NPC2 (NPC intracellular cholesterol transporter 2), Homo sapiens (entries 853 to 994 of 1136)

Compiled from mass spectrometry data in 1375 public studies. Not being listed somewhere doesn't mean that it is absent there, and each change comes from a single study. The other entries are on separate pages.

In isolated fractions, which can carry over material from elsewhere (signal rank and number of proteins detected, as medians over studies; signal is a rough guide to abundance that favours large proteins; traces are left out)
• MDA-MB-231 cells, membranes	rank 1200 of 4300 (1 study)

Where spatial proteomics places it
• lysosome	U2OS cells, Flp-In 293 cells, MRC-5 cells, fibroblasts, HFFF2 cells, liver, HEK293 cells, SGBS adipocytes, SGBS preadipocytes, CFBE41o- cells, A549 cells

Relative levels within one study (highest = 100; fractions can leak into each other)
• HBMEC/ciB cells crude membranes 100, hCMEC/D3 cells crude membranes 78, HBMEC/ciB cells plasma membrane 60, hCMEC/D3 cells plasma membrane 37
• HCC1187 cells 100, HCC1954 cells 62, HCC1569 cells 43, HCC1937 cells 41, down to MCF7 cells 20
• MDA-MB-157 cells 100, HCC1143 cells 58, HCC38 cells 51, HCC1419 cells 51, down to MCF7 cells 17
• SUM185PE cells 100, HCC1937 cells 76, MDA-MB-231 cells 71, MDA-MB-453 cells 59, down to MDA-MB-468 cells 44
• Kupffer cells 100, liver sinusoidal endothelial cells 29, hepatic stellate cells 24, hepatocytes 12
• foreskin fibroblasts 100, embryoid bodies 63, induced pluripotent stem cells 44
• induced pluripotent stem cells 100, HT-29 cells 48, RKO cells 44
• embryoid bodies 100, foreskin fibroblasts 52, embryonic stem cells 42
• Mono-Mac-6 cells 100, MM1 cells 98, ML-2 cells 68, U-937 cells 66, down to HEL92.1.7 cells 3
• SK-MEL-3 cells 100, G-361 cells 69, SK-MEL-1 cells 67, SH-4 cells 62, down to A375 cells 15
• TALL-104 cells 100, COG-LL-355h cells 99, COG-LL-394h cells 94, TMD5 cells 77, down to SUP-B15 cells 17
• KYSE-270 cells 100, SU.86.86 cells 84, TT cells 41, COR-L24 cells 20
• CAL-33 cells 100, SK-N-AS cells 52, Jurkat cells 47, HEK293T cells 32
• stromal vascular fraction 100, white adipose tissue 55, adipocytes 23
• U2OS cells 100, RPE1 cells 88, HCT116 cells 56, HEK293T cells 26
• SNU-387 cells 100, SNU-182 cells 41, HuH-6 cells 41, PLC/PRF/5 cells 35, down to HLF cells 10
• A431 cells 100, SK-MEL-2 cells 37, NCI-H1975 cells 22, LPS141 cells 21, down to K562 cells 6
• SW1990 cells 100, HPAC cells 56, AsPC-1 cells 26, MIA PaCa-2 cells 20, down to PANC-1 cells 9
• HepG2 cells 100, A549 cells 43, GAMG cells 24, HEK293 cells 13, down to MCF7 cells 2
• SNU-387 cells 100, SNU-182 cells 41, Huh-6 cells 40, PLC/PRF/5 cells 35, down to HLF cells 10
• NCI-H1975 cells culture medium 100, NCI-H1437 cells culture medium 18, NCI-H23 cells culture medium 5
• GIN31 cells membranes 100, GIN8 cells membranes 71, astrocytes membranes 24, GIN28 cells membranes 23
• pancreatic stellate cells 100, PANC-1 and stellate cell co-culture 50, PANC-1 cells 39
• OVSAHO cells 100, CaOV3 cells 59, JHOC-5 cells 54, KURAMOCHI cells 54, down to SK-OV-3 cells 10
• fractions of neural stem cells: cytosol 100, whole 86, nucleus 22
• NOMO-1 cells 100, MOLM-16 cells 92, K562 cells 24
• MCF10A cells 100, MDA-MB-231 cells 53, BT-549 cells 13
• fractions of MDA-MB-231 cells: large extracellular vesicles 100, blebbisomes 68, motile vesicles 56, small extracellular vesicles 13

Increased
• human 1BR3-hTERT immortalized fibroblasts | 6 Gy irradiation (48 h) vs untreated, in PBRM1 knockout cells | 1.4-fold (n=2)
• human 22Rv1 prostate cancer cells | PeS-9 (4 µM, 4 h) vs DMSO vehicle | 1.6-fold (n=3)
• human 22Rv1 prostate cancer cells vs human RWPE-1 benign prostate epithelial cells | 22Rv1 prostate cancer cells vs benign RWPE-1 cells, both in MEM | 2-fold (n=3)
• BRAF-inhibitor-resistant human A375R melanoma cells selected with PLX4032 vs human A375 melanoma cells | BRAF-inhibitor-resistant A375R vs parental A375, both DMSO-treated | 1.6-fold (n=4)
• human A673 Ewing sarcoma cells with doxycycline-inducible EWSR1-FLI1 shRNA | doxycycline-induced EWSR1-FLI1 knockdown vs untreated | 2.2-fold (n=3)
• primary human alveolar type 2 epithelial cells cultured in decellularized human lung slices (newly synthesized proteins) | TGF-β1 (2 ng/ml, days 7-13) vs untreated, both at day 13 | 1.6-fold (n=4)
• albumin-depleted amniotic fluid from pregnant women | about 31-33 weeks vs about 26 weeks of gestation | 1.3-fold (n=7)
• extracellular vesicles isolated from human amniotic fluid | term vs second trimester gestation | 3.4-fold (n=6)
• ascending colon biopsies from pediatric patients | Crohn's disease affected area vs control | 2.3-fold (n=32)
• human ASC/TERT1 adipose-derived mesenchymal stem cells carrying an empty vector | osteogenic induction for 14 days vs growth medium (day 0), mock control cells | 1.5-fold (n=3)
• primary B cells isolated from human peripheral blood and cultured | EBV infection (4 days) vs uninfected | 1.6-fold (n=3)
• primary B cells isolated from human peripheral blood and cultured | EBV infection (7 days) vs uninfected | 2-fold (n=3)
• primary B cells isolated from human peripheral blood and cultured | EBV infection (14 days) vs uninfected | 2.3-fold (n=3)
• primary B cells isolated from human peripheral blood and cultured | EBV infection (28 days) vs uninfected | 1.8-fold (n=3)
• sorted CD14++CD16- classical blood monocytes of adults | ARDS vs healthy control | 2-fold (n=4)
• primary normal human bronchial epithelial cells (NHBE) grown in culture | SARS-CoV-2 infection vs mock, both vehicle-treated | 1.8-fold (n=6)
• engineered cardiac microtissues from human embryonic stem cell-derived cardiomyocytes and fibroblasts | hESC-macrophage engraftment vs no macrophages, day 3 | 1.8-fold (n=7)
• engineered cardiac microtissues from human embryonic stem cell-derived cardiomyocytes and fibroblasts | hESC-macrophage engraftment vs no macrophages, day 14 | 1.5-fold (n=9)
• human CD4+ T cells infected in vitro with wild-type HIV-1 | tazemetostat vs DMSO, wild-type HIV-1 infection | 1.9-fold (n=6)
• chronically stimulated human primary CD8+ T cells expanded in culture | TWS119 (7 µmol/L) vs DMSO | 4.9-fold (n=3)
• primary human intrahepatic cholangiocytes grown in culture | 1 µM Compound X (18 h) vs DMSO vehicle | 2.1-fold (n=3)
• primary human intrahepatic cholangiocytes grown in culture | 3 µM Compound X (18 h) vs DMSO vehicle | 2.1-fold (n=3)
• primary chronic lymphocytic leukemia B cells from peripheral blood of patients, cultured ex vivo | 96 h after BCR stimulation vs before stimulation | 2.7-fold (n=6)
• differentiated epithelial cells of human colon organoids grown in vitro vs stem cells of human colon organoids grown in vitro | differentiated cells vs stem cells | 1.6-fold (n=3)
• conditioned basal media from primary human coronary artery smooth muscle cells | wild-type anastellin (30 µM, 24 h) vs untreated | 2.2-fold (n=3)
• conditioned basal media from primary human coronary artery smooth muscle cells | L37AY40A mutant anastellin (30 µM, 24 h) vs untreated | 2.3-fold (n=3)
• cultured human cells (FamC set) | Torin plus ATR inhibitor vs Torin alone | 1.7-fold (n=4)
• cultured human cells (FamB set) | Torin vs DMSO | 1.4-fold (n=4)
• cultured human cells (FamB set) | Torin plus ATR inhibitor vs Torin alone | 1.7-fold (n=4)
• cultured human cells | STM METTL3 inhibitor vs DMSO | 1.5-fold (n=4)
• human Daoy medulloblastoma cells | LIN28B siRNA vs non-targeting control siRNA | 1.7-fold (n=3)
• human neocortex-derived neuroepithelial stem cell cultures | 30 days of differentiation vs undifferentiated stem cells | 2.4-fold (n=3)
• human neocortex-derived neuroepithelial stem cell cultures | 60 days of differentiation vs undifferentiated stem cells | 5.3-fold (n=3)
• human neocortex-derived neuroepithelial stem cell cultures | 90 days of differentiation vs undifferentiated stem cells | 5.3-fold (n=3)
• human neocortex-derived neuroepithelial stem cell cultures | 120 days of differentiation vs undifferentiated stem cells | 4.1-fold (n=2)
• adipocytes differentiated in culture from stromal vascular fraction cells of human subcutaneous adipose tissue | rosiglitazone vs solvent control | 1.7-fold (n=7)
• embryoid bodies differentiated from human hi12 iPSCs vs human hi12 induced pluripotent stem cells | embryoid bodies vs iPSCs | 1.4-fold (n=3)
• embryoid bodies differentiated from human H9 embryonic stem cells vs human H9 embryonic stem cells | embryoid body differentiation vs undifferentiated stem cells | 1.4-fold (n=3)
• embryoid bodies differentiated from human HS980 embryonic stem cells vs human HS980 embryonic stem cells | embryoid body differentiation vs undifferentiated stem cells | 2.3-fold (n=3)
• esophageal biopsies from humans | Barrett's esophagus vs normal esophagus | 1.7-fold (n=5)
• frontal cortex tissue homogenates from human donors | Alzheimer's disease (Braak 4-6) vs non-demented controls (Braak 0-3) | 1.8-fold (n=30)
• frontal cortex tissue homogenates from human donors | cerebral amyloid angiopathy vs non-demented controls (Braak 0-3) | 1.7-fold (n=5)
• human HaCaT keratinocyte cell line | conditioned medium from UVA-irradiated NHEK vs from non-irradiated NHEK | 1.6-fold (n=7)
• human HCC827 lung adenocarcinoma cells | gefitinib-resistant HCC827/GR vs parental HCC827 | 1.6-fold (n=3)
• human HCCLM3 hepatocellular carcinoma cells | TGFB1 (10 ng/mL, 48 h) vs untreated | 2.3-fold (n=3)
• human Flp-In T-REx HEK293 cells inducibly expressing V5-FLAG-tagged GCase or empty vector | E326K GCase overexpression vs empty vector | 1.5-fold (n=2)
• human HEK293T cells | chronic heat stress 39 °C for 1 day vs 37 °C, wild type | 1.7-fold (n=3)
• human HEK293T cells | chronic heat stress 39 °C for 4 days vs 37 °C, wild type | 3.1-fold (n=3)
• human HEK293T cells | chronic heat stress 39 °C for 4 days vs 37 °C, Hsp90α knockout | 2.2-fold (n=3)
• human HEK293T cells | chronic heat stress 39 °C for 4 days vs 37 °C, Hsp90β knockout | 2.3-fold (n=3)
• CD34-positive hematopoietic stem cells from mobilized peripheral blood of healthy donors, expanded in vitro | 14 days on 2D polystyrene vs day 0 | 2.5-fold (n=4)
• CD34-positive hematopoietic stem cells from mobilized peripheral blood of healthy donors, expanded in vitro | 14 days on 3D PDMS scaffolds vs day 0 | 3.3-fold (n=4)
• human induced pluripotent stem cells undergoing hepatogenic differentiation | day 12 of hepatogenic differentiation vs day 0 undifferentiated | 5.2-fold (n=4)
• human induced pluripotent stem cells undergoing hepatogenic differentiation | day 12 of HC3X differentiation vs day 0 undifferentiated | 5.5-fold (n=4)
• human induced pluripotent stem cells undergoing hepatogenic differentiation | day 20 of HC3X differentiation vs day 0 undifferentiated | 3.5-fold (n=4)
• hepatic progenitor cells (day 9 of differentiation) derived from human embryonic stem cells | HNF4A DNA-binding domain deletion vs wild type, at day 9 | 1.7-fold (n=4)
• human HFF-1 foreskin fibroblasts | HCMV infection (72 h) vs mock, in wild-type cells | 1.7-fold (n=4)
• human HL-60 acute myeloid leukemia cells | venetoclax-azacitidine resistant subline vs parental | 2-fold (n=4)
• human HL-60 cells | ATRA (10 µM, 72 h) vs no ATRA, wild type | 2.3-fold (n=2)
• proliferative early-passage human IMR90 lung fibroblasts | Inflachromene (5 days) vs untreated | 1.6-fold (n=3)
• induced hepatocytes differentiated from human iPSCs in culture vs human induced pluripotent stem cells | induced hepatocytes vs iPSCs, both control | 4.6-fold (n=5)
• H9 human embryonic stem cells differentiating into induced neurons by NGN2 induction | day 1 vs day 0 of neuronal differentiation | 1.9-fold (n=2)
• H9 human embryonic stem cells differentiating into induced neurons by NGN2 induction | day 2 vs day 0 of neuronal differentiation | 1.9-fold (n=2)
• H9 human embryonic stem cells differentiating into induced neurons by NGN2 induction | day 4 vs day 0 of neuronal differentiation | 2.9-fold (n=2)
• H9 human embryonic stem cells differentiating into induced neurons by NGN2 induction | day 6 vs day 0 of neuronal differentiation | 2.8-fold (n=2); this study has 7 more such comparisons
• small extracellular vesicles from the supernatant of human iPSC-derived astrocytes | JC polyomavirus infection (day 14) vs mock infection | 2.2-fold (n=4)
• small extracellular vesicles from the supernatant of human iPSC-derived astrocytes | JC polyomavirus infection (day 21) vs mock infection | 1.9-fold (n=4)
• human induced pluripotent stem cells differentiated into keratinocytes in culture | day 17 of differentiation vs day 0 | 3.9-fold (n=5)
• human Ff-I01 iPSCs differentiated into hepatocyte-like cells in 2D culture | day 4 of differentiation vs day 0 iPSCs | 2.1-fold (n=2)
• human Ff-I01 iPSCs differentiated into hepatocyte-like cells in 2D culture | day 7 of differentiation vs day 0 iPSCs | 4.9-fold (n=3)
• human Ff-I01 iPSCs differentiated into hepatocyte-like cells in 2D culture | day 9 of differentiation vs day 0 iPSCs | 9.2-fold (n=3)
• human Ff-I01 iPSCs differentiated into hepatocyte-like cells in 2D culture | day 11 of differentiation vs day 0 iPSCs | 9-fold (n=3); this study has 3 more such comparisons
• human K562 cells with SNORD91A gene inactivated | PMA vs untreated, in SNORD91A-inactivated cells | 1.8-fold (n=4)
• lysosomes isolated by Lyso-IP from human K562 CRISPRi cells (total lysosomal extract) | MYLIP knockdown vs non-targeting control | 1.7-fold (n=3)
• immortalized human KM155C25 skeletal muscle satellite cells | differentiation day 1 (24 h) vs proliferating myoblasts (day -1) | 1.8-fold (n=3)
• immortalized human KM155C25 skeletal muscle satellite cells | differentiation day 2 (48 h) vs proliferating myoblasts (day -1) | 2.1-fold (n=3)
• immortalized human KM155C25 skeletal muscle satellite cells | differentiation day 3 (72 h) vs proliferating myoblasts (day -1) | 2-fold (n=3)
• immortalized human KM155C25 skeletal muscle satellite cells | differentiation day 4 (96 h) vs proliferating myoblasts (day -1) | 2.2-fold (n=3)
• RIPA-soluble protein fraction of human liver tissue | severe alcohol-related hepatitis vs healthy liver | 4.5-fold (n=11)
• RIPA-soluble protein fraction of human liver tissue | severe alcohol-related hepatitis vs alcohol-related cirrhosis | 3.4-fold (n=12)
• RIPA-insoluble protein fraction of human liver tissue | severe alcohol-related hepatitis vs healthy liver | quantified only in Alcoholic hepatitis (n=11)
• RIPA-insoluble protein fraction of human liver tissue | severe alcohol-related hepatitis vs alcohol-related cirrhosis | 3.1-fold (n=11)
• human LN-229 glioblastoma cells stably expressing shRNA | HOTAIRM1 shRNA knockdown vs non-target shRNA | 1.6-fold (n=4)
• human LNCaP prostate cancer cells vs human RWPE-1 benign prostate epithelial cells | LNCaP prostate cancer cells vs benign RWPE-1 cells, both in MEM | 1.6-fold (n=3)
• human LUHMES cells differentiated towards neurons in culture | day 15 of differentiation vs day 0, wild type | quantified only in WT day 15 (n=3)
• human MCF7 breast cancer cells | STARD7 shRNA knockdown vs control shRNA | 1.6-fold (n=3)
• human MDA-MB-231 breast cancer cells | palbociclib (7 days) vs DMSO, in serum-containing medium | 1.6-fold (n=2)
• human MDA-MB-231 breast cancer cells | palbociclib (7 days) vs DMSO, serum-free medium for the last 24 h | 1.5-fold (n=3)
• human MHH-ES-1 Ewing sarcoma cells with doxycycline-inducible EWSR1-FLI1 shRNA | doxycycline-induced EWSR1-FLI1 knockdown vs untreated | 2.4-fold (n=3)
• human monocyte-derived dendritic cells differentiated in culture from blood monocytes | LPS (1 h) vs untreated | 3.8-fold (n=5)
• human MP41 uveal melanoma cells expressing Cas9 with a doxycycline-inducible CDS2 sgRNA | doxycycline-induced CDS2 knockout vs DMSO vehicle | 1.3-fold (n=3)
• primary human myotubes differentiated in culture from skeletal muscle myoblasts in serum-free medium | IGF1 supplementation vs none, day 7 of differentiation | 1.7-fold (n=4)
• primary human myotubes differentiated in culture from skeletal muscle myoblasts in serum-free medium | IGF1 supplementation vs none, day 8 of differentiation | 1.9-fold (n=4)
• primary human myotubes differentiated in culture from skeletal muscle myoblasts in serum-free medium | IGF1 supplementation vs none, day 9 of differentiation | 1.5-fold (n=4)
• primary human myotubes differentiated in culture from skeletal muscle myoblasts in serum-free medium | IGF1 supplementation vs none, day 10 of differentiation | 1.9-fold (n=4)
• primary human myotubes differentiated in culture from skeletal muscle myoblasts in serum-free medium | day 10 vs day 1 of differentiation, with IGF1 | 1.9-fold (n=4)
• human NB1 neuroblastoma cells | ALKAL2 with lorlatinib vs ALKAL2 alone, 24 h | 1.7-fold (n=2)
• 3D neural stem cell spheroids derived from human SBAD2 iPSCs by neural induction vs human SBAD2 induced pluripotent stem cells | day 21 neural stem cells vs day 0 iPSCs | 1.5-fold (n=5)
• human OCI-Ly18 diffuse large B cell lymphoma cells | EZH2 inhibitor vs DMSO | 1.6-fold (n=4)
• human OCI-Ly18 diffuse large B cell lymphoma cells | DOT1L inhibitor plus EZH2 inhibitor vs DMSO | 1.8-fold (n=4)
• human OMM2.5 uveal melanoma cells expressing Cas9 with a doxycycline-inducible CDS2 sgRNA | doxycycline-induced CDS2 knockout vs DMSO vehicle | 1.4-fold (n=3)
• human high-grade serous ovarian cancer cells | MEK inhibitor (72 h) vs DMSO | 1.6-fold (n=3)
• human PANC-1 pancreatic cancer cells | RMC-7977 (168 h) vs DMSO | 2.2-fold (n=3)
• formalin-fixed paraffin-embedded pancreas tissue from people | acinar cell carcinoma vs normal | 4.7-fold (n=9)
• formalin-fixed paraffin-embedded pancreas tissue from people | pancreatoblastoma vs normal | 6.8-fold (n=9)
• formalin-fixed paraffin-embedded pancreas tissue from people | pancreatic ductal adenocarcinoma vs normal | 4.5-fold (n=9)
• human pancreatic ductal adenocarcinoma cells | sotorasib plus JWJ-01-306 vs sotorasib alone (5 days) | 1.5-fold (n=3)
• human PaTu-8988T pancreatic cancer cells | 5 uM brequinar (24 h) vs DMSO | 1.4-fold (n=3)
• human RD-ES Ewing sarcoma cells with doxycycline-inducible EWSR1-FLI1 shRNA | doxycycline-induced EWSR1-FLI1 knockdown vs untreated | 1.6-fold (n=3)
• human ReNcell neural stem cells differentiated into neurons | day 3 vs day 0 of neuronal induction, 2D culture | 2.1-fold (n=2)
• human ReNcell neural stem cells differentiated into neurons | day 8 vs day 0 of neuronal induction, 2D culture | 2.3-fold (n=2)
• human ReNcell neural stem cells differentiated into neurons | day 18 vs day 0 of neuronal induction, 2D culture | 3.8-fold (n=2)